mri1 – Methylthioribose-1-phosphate isomerase, Schizosaccharomyces pombe [O60185]

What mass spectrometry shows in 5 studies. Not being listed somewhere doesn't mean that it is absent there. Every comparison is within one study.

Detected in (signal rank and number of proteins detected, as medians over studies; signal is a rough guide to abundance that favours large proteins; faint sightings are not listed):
* cultured cells — no. 870 of 2400 (3 studies, 810 to 1300)

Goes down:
* thiamine (4 h, slp1 repression) vs 0 h [fission yeast p41-nmt1:slp1 cells grown in EMM]: 1.6× (n=4)
* thiamine (5 h, slp1 repression) vs 0 h [fission yeast p41-nmt1:slp1 cells grown in EMM]: 1.9× (n=4)
* thiamine (6 h, slp1 repression) vs 0 h [fission yeast p41-nmt1:slp1 cells grown in EMM]: 2.4× (n=4)
* phosphate-free medium for 4 h vs before starvation [Schizosaccharomyces pombe whole-cell lysates]: 1.3×
* phosphate-free medium for 8 h vs before starvation [Schizosaccharomyces pombe whole-cell lysates]: 1.8×
* phosphate-free medium for 12 h vs before starvation [Schizosaccharomyces pombe whole-cell lysates]: 2×
* phosphate-free medium for 24 h vs before starvation [Schizosaccharomyces pombe whole-cell lysates]: 2.7×
* phosphate starvation for 12 h vs phosphate-replete medium [culture medium of Schizosaccharomyces pombe cells grown in defined synthetic medium for 12 h]: 1.6× (n=3)